Arabidopsis thaliana At5g16040 (At5g16040)

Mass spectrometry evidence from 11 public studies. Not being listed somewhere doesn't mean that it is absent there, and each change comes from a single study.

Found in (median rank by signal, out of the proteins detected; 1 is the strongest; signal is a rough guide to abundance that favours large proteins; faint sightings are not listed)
root  rank 2200 of 7300 (2 studies, 2100 to 2300)
seedling  rank 3200 of 6300 (3 studies, 1300 to 4000)
seed  rank 5000 of 7800 (1 study)
whole plant  rank 5000 of 7700 (2 studies, 2700 to 7300)

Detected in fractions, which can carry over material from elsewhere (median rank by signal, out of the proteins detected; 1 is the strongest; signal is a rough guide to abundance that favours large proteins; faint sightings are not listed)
root, plasma membrane  rank 1000 of 4800 (1 study)

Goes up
seedlings of Arabidopsis thaliana Col-0 | 150 mM NaCl for 2 days vs untreated, in Col-0 | 1.8x (n=3)
Arabidopsis thaliana plants | nitrogen starvation vs control with nitrogen, in atg8 nine-gene mutant | 1.7x (n=4)

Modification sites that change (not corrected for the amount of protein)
K77 ubiquitination (K-ε-GG) (AT5G16040): 10-day-old Arabidopsis thaliana seedlings | dexamethasone (10 µM, 6 h, VND7 induction) vs mock, in VND7-VP16-GR line | 2.9x lower (n=4)